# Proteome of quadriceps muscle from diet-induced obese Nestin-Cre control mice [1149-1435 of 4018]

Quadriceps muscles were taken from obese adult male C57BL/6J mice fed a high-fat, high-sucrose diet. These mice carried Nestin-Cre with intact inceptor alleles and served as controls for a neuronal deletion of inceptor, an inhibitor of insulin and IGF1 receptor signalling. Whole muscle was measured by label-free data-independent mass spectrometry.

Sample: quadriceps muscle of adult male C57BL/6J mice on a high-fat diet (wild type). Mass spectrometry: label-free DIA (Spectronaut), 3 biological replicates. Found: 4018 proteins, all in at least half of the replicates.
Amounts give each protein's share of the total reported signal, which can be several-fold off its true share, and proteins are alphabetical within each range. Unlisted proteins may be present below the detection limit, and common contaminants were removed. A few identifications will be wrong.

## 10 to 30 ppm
- Ester hydrolase C11orf54 homolog (4931406C07Rik)
- Alanine--tRNA ligase, cytoplasmic (Aars1)
- Mitochondrial potassium channel ATP-binding subunit (Abcb8)
- Isoform of Q8K4G5, Actin-binding LIM protein 1 (Ablim1)
- 3-ketoacyl-CoA thiolase A, peroxisomal (Acaa1a)
- Isobutyryl-CoA dehydrogenase, mitochondrial (Acad8)
- Acetyl-CoA acetyltransferase, cytosolic (Acat2)
- Lysophosphatidic acid phosphatase type 6 (Acp6)
- Actin-related protein 2 (Actr2)
- Actin-related protein 3 (Actr3)
- Isoform of Q99JW2, N-acyl-L-amino-acid amidohydrolase (Acy1)
- GTP:AMP phosphotransferase AK3, mitochondrial (Ak3)
- Aldo-keto reductase family 1, member B10 (aldose reductase) (Akr1b10)
- Proline-rich AKT1 substrate 1 (Akt1s1)
- 2-aminomuconic semialdehyde dehydrogenase (Aldh8a1)
- Anoctamin-10 (Ano10)
- Annexin A7 (Anxa7)
- AP-2 complex subunit alpha-1 (Ap2a1)
- AP-3 complex subunit beta-1 (Ap3b1)
- Apolipoprotein C-I (Apoc1)
- Apolipoprotein C-III (Apoc3)
- MICOS complex subunit Mic27 (Apool)
- Rho GDP-dissociation inhibitor 2 (Arhgdib)
- E3 ubiquitin-protein ligase ARIH1 (Arih1)
- Actin-related protein 2/3 complex subunit 3 (Arpc3)
- Actin-related protein 2/3 complex subunit 5-like protein (Arpc5l)
- Arsenite methyltransferase (As3mt)
- Atlastin-3 (Atl3)
- V-type proton ATPase subunit E 1 (Atp6v1e1)
- BRCA2 and CDKN1A-interacting protein (Bccip)
- UPF0696 protein C11orf68 homolog (Bles03)
- Complement component 1 Q subcomponent-binding protein, mitochondrial (C1qbp)
- Complement C3 (C3)
- Isoform of Q923T9, Calcium/calmodulin-dependent protein kinase (Camk2g)
- 3-oxoacyl-[acyl-carrier-protein] reductase (Cbr4)
- Coiled-coil domain-containing protein 124 (Ccdc124)
- T-complex protein 1 subunit theta (Cct8)
- CD99 antigen-like protein 2 (Cd99l2)
- CDP-diacylglycerol--inositol 3-phosphatidyltransferase (Cdipt)
- Cyclin-dependent kinase 5 (Cdk5)
- Cardiac-enriched FHL2-interacting protein (CEFIP)
- Carboxylesterase 1C (Ces1c)
- Carboxylesterase 1F (Ces1f)
- Complement factor D (Cfd)
- Choline/ethanolamine kinase (Chkb)
- Citramalyl-CoA lyase, mitochondrial (Clybl)
- COX assembly mitochondrial protein 2 homolog (Cmc2)
- Cytosolic non-specific dipeptidase (Cndp2)
- Coatomer subunit alpha (Copa)
- Coatomer subunit beta (Copb1)
- COP9 signalosome complex subunit 2 (Cops2)
- COP9 signalosome complex subunit 3 (Cops3)
- Ubiquinone biosynthesis O-methyltransferase, mitochondrial (Coq3)
- Ubiquinone biosynthesis monooxygenase COQ6, mitochondrial (Coq6)
- Mast cell carboxypeptidase A (Cpa3)
- Copine-1 (Cpne1)
- Death domain-containing protein CRADD (Cradd)
- Isoform of P97427, Amidohydro-rel domain-containing protein (Crmp1)
- Casein kinase I isoform gamma-2 (Csnk1g2)
- Cysteine and glycine-rich protein 1 (Csrp1)
- Cystatin-B (Cstb)
- Catenin alpha-1 (Ctnna1)
- Lysosomal protective protein (Ctsa)
- Cullin-1 (Cul1)
- Cullin-4A (Cul4a)
- Cullin-5 (Cul5)
- Isoform of Q5SQX6, Cytoplasmic FMR1-interacting protein 2 (Cyfip2)
- DDB1- and CUL4-associated factor 7 (Dcaf7)
- Protocadherin-16 (Dchs1)
- Dynactin subunit 6 (Dctn6)
- RNA helicase (Ddx19b)
- Probable ATP-dependent RNA helicase DDX5 (Ddx5)
- D-glutamate cyclase, mitochondrial (Dglucy)
- Trans-1,2-dihydrobenzene-1,2-diol dehydrogenase (Dhdh)
- Dehydrogenase/reductase SDR family member 4 (Dhrs4)
- Isoform of O08808, Protein diaphanous homolog 1 (Diaph1)
- DnaJ homolog subfamily B member 5 (Dnajb5)
- Mitochondrial import inner membrane translocase subunit TIM14 (Dnajc19)
- DnaJ homolog subfamily C member 3 (Dnajc3)
- Dynamin-1 (Dnm1)
- Developmentally-regulated GTP-binding protein 1 (Drg1)
- Dystrobrevin alpha (Dtna)
- Enoyl-CoA hydratase, mitochondrial (Echs1)
- Endothelial differentiation-related factor 1 (Edf1)
- Eukaryotic translation elongation factor 1 epsilon-1 (Eef1e1)
- Translation initiation factor eIF2B subunit alpha (Eif2b1)
- Eukaryotic translation initiation factor 3 subunit L (Eif3l)
- Ectonucleoside triphosphate diphosphohydrolase 2 (Entpd2)
- Band 4.1-like protein 2 (Epb41l2)
- Isoform of Q9WV92, FERM domain-containing protein (Epb41l3)
- EPM2A-interacting protein 1 (Epm2aip1)
- Endoplasmic reticulum-Golgi intermediate compartment protein 3 (Ergic3)
- Endoplasmic reticulum resident protein 29 (Erp29)
- Exostosin-like 2 (Extl2)
- Protein FAM98A (Fam98a)
- Protein FAM98B (Fam98b)
- rRNA 2'-O-methyltransferase fibrillarin (Fbl)
- Fructose-1,6-bisphosphatase isozyme 2 (Fbp2)
- FAD synthase (Flad1)
- Protein farnesyltransferase/geranylgeranyltransferase type-1 subunit alpha (Fnta)
- Frataxin, mitochondrial (Fxn)
- Ras GTPase-activating protein-binding protein 2 (G3bp2)
- Lysosomal acid glucosylceramidase (Gba1)
- Lysophospholipase D GDPD1 (Gdpd1)
- Elongation factor G, mitochondrial (Gfm1)
- Ribosome-releasing factor 2, mitochondrial (Gfm2)
- Glutamine--fructose-6-phosphate aminotransferase [isomerizing] 1 (Gfpt1)
- Gamma-glutamylaminecyclotransferase (Ggact)
- GTPase IMAP family member 4 (Gimap4)
- Predicted gene 4756 (Gm4756)
- GMP reductase 1 (Gmpr)
- Vesicle transport protein GOT1B (Golt1b)
- Glycerophosphocholine phosphodiesterase GPCPD1 (Gpcpd1)
- Glycerol-3-phosphate dehydrogenase 1-like protein (Gpd1l)
- Gephyrin (Gphn)
- Glycosylphosphatidylinositol-anchored high density lipoprotein-binding protein 1 (Gpihbp1)
- COP9 signalosome complex subunit 1 (Gps1)
- Alanine aminotransferase 1 (Gpt)
- Guanylate kinase (Guk1)
- 3-hydroxyisobutyrate dehydrogenase, mitochondrial (Hibadh)
- Biotin--protein ligase (Hlcs)
- Heterogeneous nuclear ribonucleoprotein R (Hnrnpr)
- Haptoglobin (Hp)
- Histidine-rich glycoprotein (Hrg)
- Peroxisomal multifunctional enzyme type 2 (Hsd17b4)
- Heat shock protein HSP 90-alpha (Hsp90aa1)
- Heat shock protein beta-6 (Hspb6)
- Hypoxia up-regulated protein 1 (Hyou1)
- Huntingtin-interacting protein K (Hypk)
- Isoleucine--tRNA ligase, mitochondrial (Iars2)
- Insulin-like growth factor-binding protein 5 (Igfbp5)
- Ig-like domain-containing protein (Igkv8-21)
- Indolethylamine N-methyltransferase (Inmt)
- Inter-alpha-trypsin inhibitor heavy chain H5 (Itih5)
- Calcium-activated potassium channel subunit alpha-1 (Kcnma1)
- Kinesin-1 heavy chain (Kif5b)
- Probable D-lactate dehydrogenase, mitochondrial (Ldhd)
- Vesicular integral-membrane protein VIP36 (Lman2)
- Leiomodin-3 (Lmod3)
- Lon protease homolog, mitochondrial (Lonp1)
- Leucine-rich repeat-containing protein 20 (Lrrc20)
- Isoform of Q6RHR9, Membrane-associated guanylate kinase, WW and PDZ domain-containing protein 1 (Magi1)
- Dolichyl-diphosphooligosaccharide--protein glycosyltransferase subunit MAGT1 (Magt1)
- Amine oxidase [flavin-containing] A (Maoa)
- Mitogen-activated protein kinase 12 (Mapk12)
- Isoform of P10637, Microtubule-associated protein (Mapt)
- Matrin-3 (Matr3)
- Calcium uniporter protein, mitochondrial (Mcu)
- NADP-dependent malic enzyme (Me1)
- Methionine aminopeptidase 2 (Metap2)
- Methyltransferase-like 26 (Mettl26)
- Lactadherin (Mfge8)
- Glutathione S-transferase 3, mitochondrial (Mgst3)
- Myeloid leukemia factor 1 (Mlf1)
- Large ribosomal subunit protein uL14m (Mrpl14)
- Small ribosomal subunit protein bS16m (Mrps16)
- Small ribosomal subunit protein bS1m (Mrps28)
- Small ribosomal subunit protein mS34 (Mrps34)
- Mitochondrial peptide methionine sulfoxide reductase (Msra)
- Methionine-R-sulfoxide reductase B2, mitochondrial (Msrb2)
- Growth/differentiation factor 8 (Mstn)
- Transcription termination factor 2, mitochondrial (Mterf2)
- Isoform of E9PVW0, Lipocln_cytosolic_FA-bd_dom domain-containing protein (Mup8)
- Isoform of Q3THE2, Myosin, light chain 12A, regulatory, non-sarcomeric (Myl12a)
- Myosin light chain 4 (Myl4)
- Myosin regulatory light polypeptide 9 (Myl9)
- Unconventional myosin-XVIIIa (Myo18a)
- Myogenesis-regulating glycosidase (Myorg)
- N-alpha-acetyltransferase 10 (Naa10)
- Asparagine--tRNA ligase, cytoplasmic (Nars1)
- Serine/threonine-protein kinase Nek7 (Nek7)
- Sialidase-2 (Neu2)
- Cysteine desulfurase (Nfs1)
- NFU1 iron-sulfur cluster scaffold homolog, mitochondrial (Nfu1)
- Protein NipSnap homolog 1 (Nipsnap1)
- Omega-amidase NIT2 (Nit2)
- Isoform of Q9Z0J4, Constitutive NOS (Nos1)
- Neuroplastin (Nptn)
- Cleavage and polyadenylation specificity factor subunit 5 (Nudt21)
- OCIA domain-containing protein 1 (Ociad1)
- Proliferation-associated protein 2G4 (Pa2g4)
- Polyadenylate-binding protein 1 (Pabpc1)
- 4'-phosphopantetheine phosphatase (Pank4)
- Peroxisomal N(1)-acetyl-spermine/spermidine oxidase (Paox)
- Phosphoenolpyruvate carboxykinase [GTP], mitochondrial (Pck2)
- Isoform of Q05920, Pyruvate carboxylase (Pcx)
- Isoform of O70209, PDZ and LIM domain protein 3 (Pdlim3)
- Peroxisome assembly protein 12 (Pex12)
- 6-phosphofructo-2-kinase/fructose-2,6-bisphosphatase 1 (Pfkfb1)
- Profilin-1 (Pfn1)
- 6-phosphogluconolactonase (Pgls)
- Phosphoglucomutase-like protein 5 (Pgm5)
- Membrane-associated progesterone receptor component 2 (Pgrmc2)
- PHD finger-like domain-containing protein 5A (Phf5a)
- Type 2 phosphatidylinositol 4,5-bisphosphate 4-phosphatase (Pip4p2)
- Platelet-activating factor acetylhydrolase (Pla2g7)
- Perilipin-1 (Plin1)
- Mitochondrial-processing peptidase subunit alpha (Pmpca)
- Purine nucleoside phosphorylase (Pnp)
- Phosphopantothenate--cysteine ligase (Ppcs)
- Protein phosphatase 1A (Ppm1a)
- Serine/threonine-protein phosphatase PP1-beta catalytic subunit (Ppp1cb)
- Serine/threonine-protein phosphatase 2A 56 kDa regulatory subunit gamma isoform (Ppp2r5c)
- Guanine nucleotide-exchange factor SEC12 (Preb)
- 5'-AMP-activated protein kinase catalytic subunit alpha-2 (Prkaa2)
- 5'-AMP-activated protein kinase subunit beta-2 (Prkab2)
- cAMP-dependent protein kinase catalytic subunit alpha (Prkaca)
- DUF4585 domain-containing protein (Prob1)
- Phosphoribosyl pyrophosphate synthase-associated protein 1 (Prpsap1)
- Protein prune homolog 2 (Prune2)
- Prosaposin (Psap)
- Proteasome subunit alpha type-2 (Psma2)
- Proteasome subunit alpha type-3 (Psma3)
- Proteasome subunit alpha type-6 (Psma6)
- Proteasome subunit beta type-3 (Psmb3)
- Proteasome subunit beta type-8 (Psmb8)
- 26S proteasome regulatory subunit 10B (Psmc6)
- 26S proteasome non-ATPase regulatory subunit 13 (Psmd13)
- N-acetyltaurine hydrolase (Pter)
- Prostaglandin E synthase 2 (Ptges2)
- Putative peptidyl-tRNA hydrolase PTRHD1 (Ptrhd1)
- Ras-related protein Rab-14 (Rab14)
- Ras-related protein Rab-18 (Rab18)
- Ras-related protein Rab-1A (Rab1a)
- Ras-related protein Rab-2A (Rab2a)
- Ras-related C3 botulinum toxin substrate 1 (Rac1)
- Ras-related protein Ral-A (Rala)
- Reticulophagy regulator 1 (Retreg1)
- Mitochondrial Rho GTPase 2 (Rhot2)
- E3 ubiquitin-protein ligase RNF123 (Rnf123)
- Small ribosomal subunit protein uS10 (Rps20)
- Small ribosomal subunit protein uS3 (Rps3)
- Small ribosomal subunit protein eS7 (Rps7)
- Ras-related GTP-binding protein B (Rragb)
- Reticulon-3 (Rtn3)
- Saccharopine dehydrogenase-like oxidoreductase (Sccpdh)
- Protein transport protein Sec23B (Sec23b)
- SEC23-interacting protein (Sec23ip)
- Histone-lysine N-methyltransferase SETD7 (Setd7)
- Splicing factor, proline- and glutamine-rich (Sfpq)
- Mitochondrial coenzyme A transporter SLC25A42 (Slc25a42)
- Solute carrier family 35 member B1 (Slc35b1)
- Choline transporter-like protein 2 (Slc44a2)
- SRA stem-loop-interacting RNA-binding protein, mitochondrial (Slirp)
- Mothers against decapentaplegic homolog 2 (Smad2)
- Smoothelin-like protein 1 (Smtnl1)
- Sorting nexin-1 (Snx1)
- Sorting nexin-5 (Snx5)
- C-Jun-amino-terminal kinase-interacting protein 4 (Spag9)
- Isoform of P16546, Spectrin alpha chain, non-erythrocytic 1 (Sptan1)
- Signal recognition particle receptor subunit alpha (Srpra)
- Stromal interaction molecule 1 (Stim1)
- Dolichyl-diphosphooligosaccharide--protein glycosyltransferase subunit STT3A (Stt3a)
- Syntaxin-4 (Stx4)
- Synaptopodin-2 (Synpo2)
- Transmembrane anterior posterior transformation protein 1 (Tapt1)
- Mitochondrial import inner membrane translocase subunit TIM44 (Timm44)
- Transmembrane emp24 domain-containing protein 10 (Tmed10)
- Transmembrane protein 126A (Tmem126a)
- Transmembrane protein 160 (Tmem160)
- Protein kish-A (Tmem167a)
- Transmembrane protein 65 (Tmem65)
- Tropomodulin-1 (Tmod1)
- Torsin-1A-interacting protein 1 (Tor1aip1)
- Torsin-1B (Tor1b)
- Isoform of Q9CYZ2, Tumor protein D54 (Tpd52l2)
- Multifunctional methyltransferase subunit TRM112-like protein (Trmt112)
- TSC22 domain family protein 1 (Tsc22d1)
- Translin-associated protein X (Tsnax)
- Tubulin alpha-1C chain (Tuba1c)
- Tubulin beta-3 chain (Tubb3)
- Thioredoxin reductase 1, cytoplasmic (Txnrd1)
- Ubiquitin-like protein 3 (Ubl3)
- E3 ubiquitin-protein ligase UBR1 (Ubr1)
- UBX domain-containing protein 1 (Ubxn1)
- Ubiquitin-fold modifier-conjugating enzyme 1 (Ufc1)
- UDP-glucuronosyltransferase 2A3 (Ugt2a3)
- Protein unc-45 homolog B (Unc45b)
- Ubiquinol-cytochrome c reductase complex assembly factor 6 (Uqcc6)
- Ubiquitin carboxyl-terminal hydrolase 24 (Usp24)
- Ubiquitin carboxyl-terminal hydrolase 47 (Usp47)
- Vinculin (Vcl)
- Vacuole membrane protein 1 (Vmp1)
- Vacuolar protein sorting-associated protein 35 (Vps35)
- Vacuolar protein sorting-associated protein 4A (Vps4a)
- Wolframin (Wfs1)
- 14-3-3 protein beta/alpha (Ywhab)